**LPE 18:2**

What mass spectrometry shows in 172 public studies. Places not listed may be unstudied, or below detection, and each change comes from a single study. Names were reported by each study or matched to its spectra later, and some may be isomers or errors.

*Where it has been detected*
* blood plasma (Homo sapiens) — 27 studies
* liver (Mus musculus) — 16 studies
* blood plasma (Mus musculus) — 13 studies
* blood serum (Homo sapiens) — 9 studies
* blood serum (Mus musculus) — 6 studies
* cecal contents (Mus musculus) — 5 studies
* heart (Mus musculus) — 4 studies
* feces (Mus musculus) — 4 studies
* cerebral cortex (Mus musculus) — 4 studies
* feces (Homo sapiens) — 3 studies
* kidney (Mus musculus) — 3 studies
* skeletal muscle (Mus musculus) — 3 studies
* sciatic nerve (Mus musculus) — 3 studies
* blood plasma (Rattus norvegicus) — 3 studies
* head (Drosophila melanogaster) — 2 studies
* white adipose tissue (Homo sapiens) — 2 studies
* Huh-7 Lok cells (Homo sapiens) — 2 studies
* subcutaneous adipose tissue (Homo sapiens) — 2 studies
* liver (Homo sapiens) — 2 studies
* umbilical cord blood plasma (Homo sapiens) — 2 studies
* A549 cells (Homo sapiens) — 2 studies
* left ventricle (Homo sapiens) — 2 studies
* HT-1080 cells (Homo sapiens) — 2 studies
* brain (Mus musculus) — 2 studies
* ear skin (Mus musculus) — 2 studies
* white adipose tissue (Mus musculus) — 2 studies
* retina (Mus musculus) — 2 studies
* lung (Mus musculus) — 2 studies
* bone marrow-derived macrophages (Mus musculus) — 2 studies
* basal ganglia (Mus musculus) — 2 studies
* cerebellum (Mus musculus) — 2 studies
* hippocampus (Mus musculus) — 2 studies
* hypothalamus (Mus musculus) — 2 studies
* medulla (Mus musculus) — 2 studies
* midbrain (Mus musculus) — 2 studies
* olfactory bulb (Mus musculus) — 2 studies
* pons (Mus musculus) — 2 studies
* thalamus (Mus musculus) — 2 studies
* lung airways (Mus musculus) — 2 studies
* spinal cord (Mus musculus) — 2 studies
* colon (Rattus norvegicus) — 2 studies
* cultured cells (Trypanosoma brucei brucei) — 2 studies
* eggs (Aedes albopictus) — 1 study
* bulb (Allium sativum) — 1 study
* aerial parts (Arabidopsis thaliana) — 1 study
* leaf (Arabidopsis thaliana) — 1 study
* root (Arabidopsis thaliana) — 1 study
* duodenum (Canis lupus familiaris) — 1 study
* ileum (Canis lupus familiaris) — 1 study
* blood plasma (Canis lupus familiaris) — 1 study
* mother bulb (Corydalis yanhusuo) — 1 study
* son bulb (Corydalis yanhusuo) — 1 study
* cultured cells (Cryptococcus neoformans) — 1 study
* skeletal muscle (Danio rerio) — 1 study
* fruit (Eriobotrya japonica) — 1 study
* fruit (Fragaria x ananassa) — 1 study
* whole body (Haemonchus contortus) — 1 study
* dried blood spots (Homo sapiens) — 1 study
* Huh7 cells (Homo sapiens) — 1 study
* GSC 8-11 cells (Homo sapiens) — 1 study
* pancreatic cyst fluid (Homo sapiens) — 1 study
* skeletal muscle (Homo sapiens) — 1 study
* muscle (Homo sapiens) — 1 study
* K562 cells (Homo sapiens) — 1 study
* iPSC-derived cardiomyocytes (Homo sapiens) — 1 study
* visceral adipose tissue (Homo sapiens) — 1 study
* jejunum lumen (Homo sapiens) — 1 study
* esophagus (Homo sapiens) — 1 study
* prostate (Homo sapiens) — 1 study
* hepatocytes (Homo sapiens) — 1 study
* cord blood plasma (Homo sapiens) — 1 study
* bone (Homo sapiens) — 1 study
* brain organoids (Homo sapiens) — 1 study
* saliva (Homo sapiens) — 1 study
* adipose stem cells (Homo sapiens) — 1 study
* intestinal lumen (Homo sapiens) — 1 study
* stool (Homo sapiens) — 1 study
* thyroid (Homo sapiens) — 1 study
* A549 cells (Homo sapiens with Rickettsia parkeri) — 1 study
* amniotic fluid (Homo sapiens) — 1 study
* hippocampus (Homo sapiens) — 1 study
* MDA-MB-231 cells (Homo sapiens) — 1 study
* aortic valve (Homo sapiens) — 1 study
* MCF-7 cells (Homo sapiens) — 1 study
* T-47D cells (Homo sapiens) — 1 study
* MIA PaCa-2 cells (Homo sapiens) — 1 study
* frontal cortex (Homo sapiens) — 1 study
* blood (Homo sapiens) — 1 study
* Hep3B cells (Homo sapiens) — 1 study
* RCC4 cells (Homo sapiens) — 1 study
* glioblastoma stem cells (Homo sapiens) — 1 study
* leaf (Lactuca sativa) — 1 study
* liver (Macaca fascicularis) — 1 study
* hepatic portal vein serum (Macaca fascicularis) — 1 study
* fruit (Malus domestica) — 1 study
* brain (Mesocricetus auratus) — 1 study
* adrenal gland (Mus musculus) — 1 study
* brown adipose tissue (Mus musculus) — 1 study
* eye (Mus musculus) — 1 study
* small intestine (Mus musculus) — 1 study
* testis (Mus musculus) — 1 study
* gastric corpus (Mus musculus) — 1 study
* dorsal root ganglion (Mus musculus) — 1 study
* macrophages (Mus musculus) — 1 study
* cecal contents (Mus musculus with Clostridioides difficile) — 1 study
* epididymal adipose tissue (Mus musculus) — 1 study
* cecum (Mus musculus with Bacteroides thetaiotaomicron) — 1 study
* blood (Mus musculus) — 1 study
* kidney cortex (Mus musculus) — 1 study
* cecal contents (Mus musculus with Eggerthella lenta) — 1 study
* large intestine contents (Mus musculus) — 1 study
* large intestine contents (Mus musculus with Eggerthella lenta) — 1 study
* small intestine contents (Mus musculus) — 1 study
* small intestine contents (Mus musculus with Eggerthella lenta) — 1 study
* blood serum (Mus musculus with Toxoplasma gondii) — 1 study
* adipose tissue (Mus musculus) — 1 study
* inguinal adipose tissue (Mus musculus) — 1 study
* perigonadal adipose tissue (Mus musculus) — 1 study
* KPC cells (Mus musculus) — 1 study
* tumor allograft (Mus musculus) — 1 study
* colon (Mus musculus) — 1 study
* heart ventricle (Mus musculus) — 1 study
* portal vein plasma (Mus musculus) — 1 study
* spleen (Myotis lucifugus) — 1 study
* spleen (Myotis lucifugus with Pseudogymnoascus destructans) — 1 study
* white adipose tissue (Myotis lucifugus) — 1 study
* leaf (Ocimum basilicum) — 1 study
* supraspinatus muscle (Rattus norvegicus) — 1 study
* distal colon (Rattus norvegicus) — 1 study
* intestinal neoplasm (Rattus norvegicus) — 1 study
* blood serum (Rattus norvegicus) — 1 study
* hippocampus (Rattus norvegicus) — 1 study
* gastrocnemius muscle (Rattus norvegicus) — 1 study
* skeletal muscle (vastus lateralis) (Rattus norvegicus) — 1 study
* heart (Rattus norvegicus) — 1 study
* kidney (Rattus norvegicus) — 1 study
* adrenal gland (Rattus norvegicus) — 1 study
* spleen (Rattus norvegicus) — 1 study
* ovary (Rattus norvegicus) — 1 study
* lung (Rattus norvegicus) — 1 study
* small intestine (Rattus norvegicus) — 1 study
* liver (Rattus norvegicus) — 1 study
* brown adipose tissue (Rattus norvegicus) — 1 study
* white adipose tissue (Rattus norvegicus) — 1 study
* vena cava (Rattus norvegicus) — 1 study
* fruit (Solanum lycopersicum) — 1 study
* aerial parts (Solanum melongena) — 1 study
* optic chiasm (Xenopus laevis) — 1 study
* optic tectum (Xenopus laevis) — 1 study
* feces (microbial community with Homo sapiens) — 1 study

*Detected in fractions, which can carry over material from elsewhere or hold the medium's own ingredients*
* frontal cortex, extracellular vesicles (Homo sapiens) — 2 studies
* corpus luteum, lipid droplets (Bos taurus) — 1 study
* skeletal muscle, mitochondria (Homo sapiens) — 1 study
* gastric corpus, isolated glands (Mus musculus) — 1 study
* heart, mitochondria (Mus musculus) — 1 study
* skeletal muscle, mitochondria (Mus musculus) — 1 study
* blood plasma, lipoprotein fractions (Mus musculus) — 1 study
* kidney cortex, mitochondria (Rattus norvegicus) — 1 study

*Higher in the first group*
* human A549 lung cancer cells with doxycycline-inducible NRF2 shRNA and rescue construct; doxycycline vs no doxycycline, full-length NRF2 construct: 1.7-fold (n=4)
* tricuspid aortic valve tissue from female patients with fibro-calcific aortic valve disease; fibrotic vs mildly diseased section: 4-fold (n=6)
* tricuspid aortic valve tissue from female patients with fibro-calcific aortic valve disease; calcific vs mildly diseased section: 4.1-fold (n=6)
* bicuspid aortic valve tissue from male patients with fibro-calcific aortic valve disease; calcific vs mildly diseased section: 2.2-fold (n=4)
* blood plasma of male C57BL/6 mice; high-fat diet vs control diet, at 24 weeks: 1.6-fold (n=8)
* blood plasma of healthy adults in a meal-challenge crossover study; 2 h after GLA-rich meal vs fasting baseline: 1.7-fold (n=22)
* blood plasma of healthy adults in a meal-challenge crossover study; 2 h after control fat meal vs fasting baseline: 1.7-fold (n=20)
* blood plasma of healthy adult volunteers; 2 h vs 0 h after a control-fat meal: 1.8-fold (n=20)
* blood plasma of healthy adult volunteers; 2 h vs 0 h after a gamma-linolenic acid (borage oil) meal: 1.7-fold (n=22)
* blood plasma of healthy adult volunteers; 4 h vs 0 h after a gamma-linolenic acid (borage oil) meal: 1.6-fold (n=22)
* blood plasma of healthy adults; 2 h vs 0 h after control fat meal: 1.7-fold (n=20)
* blood plasma of healthy adults; 4 h vs 0 h after control fat meal: 1.6-fold (n=20)
* blood plasma of healthy adults; 4 h vs 0 h after gamma-linolenic acid fat meal: 1.6-fold (n=22)
* blood plasma of healthy adult humans; 2 h vs 0 h after gamma-linolenic acid fat meal: 1.7-fold (n=22)
* blood plasma of healthy adult humans; 4 h vs 0 h after gamma-linolenic acid fat meal: 1.6-fold (n=22)
* blood plasma of healthy adults; 4 h after control fat meal vs before the meal: 1.7-fold (n=20)
* blood plasma of healthy adults; 2 h after GLA-rich borage oil meal vs before the meal: 1.9-fold (n=22)
* blood plasma of healthy adults; 4 h after GLA-rich borage oil meal vs before the meal: 1.7-fold (n=22)
* blood plasma of healthy adults; 4 h after control fat meal vs before the meal: 1.8-fold (n=20)
* blood plasma of healthy adults; 4 h after gamma-linolenic acid (borage oil) meal vs before the meal: 1.8-fold (n=22)
* blood plasma of fasted adult Beagle dogs in the tetracosactide study; tetracosactide (25 weeks) vs before treatment: 1.7-fold (n=6)
* blood plasma of healthy adult volunteers; vegan diet vs omnivore diet, day 5: 1.7-fold (n=9)
* blood plasma of rats fed a high-fat diet; after meal vs before meal, high-fat diet: 2-fold (n=10)
* blood plasma of rats fed a high-fat diet vs blood plasma of rats fed a low-fat control diet; high-fat diet vs low-fat control diet, after meal: 2.6-fold (n=10)
* blood plasma of Ldlr-/- mice fed a high-fat diet enriched in trans unsaturated fatty acids vs blood plasma of Ldlr-/- mice fed a high-fat diet enriched in cis unsaturated fatty acids; trans vs cis unsaturated high-fat diet: 1.5-fold (n=10)
* blood plasma of adult male FVB/NJ mice; streptozotocin-induced diabetes (16 weeks) vs non-diabetic vehicle: 1.7-fold (n=6)
* serum of adult people; Crohn disease vs non-IBD controls: 1.9-fold (n=20)
* bone marrow-derived macrophages from male C57BL/6J mice; acetylated LDL preload vs untreated: 2.5-fold (n=4)
* bone marrow-derived macrophages from male C57BL/6J mice; TLR2 ligand (48 h) vs untreated: 2.5-fold (n=4)
* bone marrow-derived macrophages from male C57BL/6J mice; TLR4 ligand (48 h) vs untreated: 2-fold (n=4)
* bone marrow-derived macrophages from male C57BL/6J mice; TLR7 ligand (48 h) vs untreated: 3.1-fold (n=4); this study has 3 more such comparisons
* bone marrow-derived macrophages differentiated in culture from C57BL/6J mice; TLR7 ligand (24 h) vs untreated: 1.6-fold (n=4)
* bone marrow-derived macrophages differentiated in culture from C57BL/6J mice; TLR9 ligand (24 h) vs untreated: 1.5-fold (n=4)
* bone marrow-derived macrophages differentiated in culture from C57BL/6J mice; TLR2 ligand (48 h) vs untreated: 2-fold (n=4)
* bone marrow-derived macrophages differentiated in culture from C57BL/6J mice; TLR7 ligand (48 h) vs untreated: 2.5-fold (n=4)
* bone marrow-derived macrophages differentiated in culture from C57BL/6J mice; TLR9 ligand (48 h) vs untreated: 2.1-fold (n=4)
* bone marrow-derived macrophages from C57BL/6J mice; TLR2 ligand (48 h) vs untreated, TRIF knockout: quantified only in TRIFKO TLR2 (n=4)
* bone marrow-derived macrophages from C57BL/6J mice; TLR2 ligand (48 h) vs untreated: 1.8-fold (n=4)
* bone marrow-derived macrophages from C57BL/6J mice; TLR7 ligand (48 h) vs untreated: 1.7-fold (n=4)
* bone marrow-derived macrophages from C57BL/6J mice; TLR4 ligand (48 h) vs untreated, in MyD88 knockout: 1.8-fold (n=4)
* bone marrow-derived macrophages from C57BL/6J mice, wild-type; TLR4 ligand vs untreated: 2.6-fold (n=4)
* bone marrow-derived macrophages from C57BL/6J mice, wild-type; TLR4 ligand plus interferon-gamma vs untreated: 2.4-fold (n=4)
* bone marrow-derived macrophages from C57BL/6J mice, IFNAR knockout; interferon-gamma vs untreated, in IFNAR knockout cells: 1.8-fold (n=4)
* bone marrow-derived macrophages from C57BL/6J mice, IFNAR knockout; TLR4 ligand vs untreated, in IFNAR knockout cells: 1.9-fold (n=4)
* bone marrow-derived macrophages from C57BL/6J mice, IFNAR knockout; TLR4 ligand plus interferon-gamma vs untreated, in IFNAR knockout cells: 2.5-fold (n=4)
* brain of 8-10 week old male C57BL/6J mice; Fads2 knockout vs wild type: 2.3-fold (n=3)
* cultured bloodstream-form Trypanosoma brucei brucei strain 427 cells; MMV688279 (0.5 µM, 5 h) vs DMSO: 1.7-fold (n=4)
* cultured bloodstream-form Trypanosoma brucei brucei strain 427 cells; MMV688776 (0.5 µM, 5 h) vs DMSO: 2.5-fold (n=3)
* cultured bloodstream-form Trypanosoma brucei brucei strain 427 cells; MMV688796 (0.5 µM, 5 h) vs DMSO: 4.2-fold (n=3)
* cultured bloodstream-form Trypanosoma brucei brucei strain 427 cells; MMV688797 (0.5 µM, 5 h) vs DMSO: 1.9-fold (n=4)
* cultured bloodstream-form Trypanosoma brucei brucei strain 427 cells; MMV688958 (0.5 µM, 5 h) vs DMSO: 2.7-fold (n=4)
* distal colon of rats; tumor vs no tumor, without fish oil: 5-fold (n=3)
* ear skin of mice at 10 weeks of age; Spade vs wild type at 10 weeks: 2.8-fold (n=3)
* eye of 8-10 week old male C57BL/6J mice; Fads2 knockout vs wild type: 2.5-fold (n=3)
* stool of healthy adult volunteers; vegan diet vs omnivore diet: 4.6-fold (n=8)
* feces of female C57BL/6J mice bearing subcutaneous tumors; grain-based chow vs low-fiber purified diet, both with anti-PD-1: 17-fold (n=6)
* feces of female C57BL/6J mice bearing subcutaneous tumors; high-cellulose purified diet vs low-fiber purified diet, both with anti-PD-1: 2.4-fold (n=6)
* feces of female C57BL/6J mice bearing subcutaneous tumors; high-cellulose purified diet with 8% inulin vs low-fiber purified diet, both with anti-PD-1: 1.9-fold (n=6)
* human RKI1 patient-derived glioblastoma stem cells; CMPD1 (25 µM, 14 days) persister cells vs untreated parent cells: 7.5-fold (n=3)
* human HCT 116 colon carcinoma cells; outer layer of 3D spheroid vs 2D monolayer: 3.4-fold (n=4)
* ventricles of 26-week-old female mice; alkylglycerol diet vs standard chow, in dilated cardiomyopathy: 1.9-fold (n=7)
* ventricles of 26-week-old female mice; alkylglycerol diet vs standard chow, in non-transgenic mice: 2.6-fold (n=11)
* ventricles of 26-week-old male mice; alkylglycerol diet vs standard chow, in dilated cardiomyopathy: 1.5-fold (n=8)
* liver of 8-10 week old male C57BL/6J mice; Fads2 knockout vs wild type: 1.9-fold (n=3)
* liver of Ldlr-/- mice; myriocin vs no myriocin, both on trans-fatty-acid high-fat diet: 1.8-fold (n=10)
* liver of Ldlr-/- mice; trans-fatty-acid vs cis-fatty-acid high-fat diet: 2.9-fold (n=10)
* prostate tissue from prostate cancer patients; prostate cancer vs adjacent benign tissue: 1.7-fold (n=48)
* sciatic nerve of male C57BL/6 mice; high-fat diet vs control diet, at 16 weeks: 1.5-fold (n=10)
* sciatic nerve of male C57BL/6 mice; high-fat diet vs control diet, at 24 weeks: 1.9-fold (n=9)
* human T-47D breast cancer cells; palbociclib (200 nM, 7 days) vs DMSO: 2.1-fold (n=4)
* human T-47D breast cancer cells; giredestrant plus palbociclib (7 days) vs DMSO: 2-fold (n=4)
* testis of 8-10 week old male C57BL/6J mice; Fads2 knockout vs wild type: 7.1-fold (n=3)

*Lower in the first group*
* blood plasma of male C57BL/6 mice; diet reversal to 10% fat vs continued high-fat diet, at 24 weeks: 2-fold (n=8)
* maternal blood plasma from pregnant women; delivery vs first trimester: 2.1-fold (n=56)
* plasma of pregnant women; delivery vs first trimester: 2.1-fold (n=44)
* plasma of lactating women; low vs adequate vitamin A status: 1.6-fold (n=5)
* blood plasma of adult intensive care unit patients; septic shock with gram-negative bloodstream infection vs ICU controls: 2.7-fold (n=21)
* blood plasma of 26-week-old female mice; alkylglycerol diet vs standard chow, in dilated cardiomyopathy: 1.5-fold (n=7)
* blood plasma of 26-week-old male mice; alkylglycerol diet vs standard chow, in dilated cardiomyopathy: 1.7-fold (n=8)
* blood plasma of adult humans; lung adenocarcinoma vs healthy controls: 1.5-fold (n=31)
* serum of adult mice; fasted vs fed in TgL mice after tamoxifen: 1.9-fold (n=4)
* serum of adult mice; whole-body Gclc knockout vs wild type, both tamoxifen-treated: 1.8-fold (n=4)
* bone marrow-derived macrophages differentiated in culture from C57BL/6J mice; TLR3 ligand (24 h) vs untreated: 1.6-fold (n=4)
* bone marrow-derived macrophages differentiated in culture from C57BL/6J mice; TLR3 ligand (48 h) vs untreated: 2.1-fold (n=4)
* cecal contents of male 129S6 mice fed a high-fat diet vs cecal contents of male C57BL/6J mice fed a high-fat diet; 129S6 vs C57BL/6J: 2.7-fold (n=6)
* colon of female mice; high-fat diet vs low-fat diet, in wild type: 2.8-fold (n=8)
* Cryptococcus neoformans H99 cells grown in liquid culture; 20 mM phosphate vs low phosphate, both iron-replete, 6 h: 3.6-fold (n=4)
* Cryptococcus neoformans H99 cells grown in liquid culture; 20 mM phosphate vs low phosphate, both low-iron, 6 h: 4.7-fold (n=4)
* feces of infants and young children; age 2 months vs birth: 4.5-fold (n=40)
* feces of adult male C57BL/6 mice; Altered Schaedler flora colonization vs germ-free: 1.8-fold (n=6)
* feces of adult male C57BL/6 mice; specific pathogen free microbiota vs germ-free: 6.3-fold (n=6)
* hearts of adult male C57BL/6J mice; cardiomyocyte-specific Pla2g6 knockout vs wild type, both after transverse aortic constriction: 1.7-fold (n=5)
* left ventricle heart tissue of mice; infarct region 3 days after ischemia/reperfusion vs sham control: 1.5-fold (n=6)
* left ventricle heart tissue of mice; infarct region 7 days after ischemia/reperfusion vs sham control: 1.8-fold (n=6)
* left ventricle heart tissue of mice; border region 3 days after ischemia/reperfusion vs sham control: 1.5-fold (n=6)
* human Hep3B cells expressing wild-type PNPLA3; oleic acid (24 h) vs basal medium, in wild-type PNPLA3 cells: 1.7-fold (n=12)
* kidney cortex of adult male C57BL/6 mice; vitamin A-deficient diet vs regular chow, in wild type mice: 2.4-fold (n=4)
* liver of adult male C57BL/6 mice; high-fat diet vs chow diet: 1.7-fold (n=4)
* liver of adult male mice; chronic 10% CCl4 vs olive oil control: 2.1-fold (n=6)
* liver of adult male mice; acute 5% CCl4 vs olive oil control: 1.7-fold (n=6)

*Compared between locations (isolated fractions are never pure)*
* Homo sapiens; visceral vs subcutaneous adipose tissue, obese: 3-fold higher (n=6)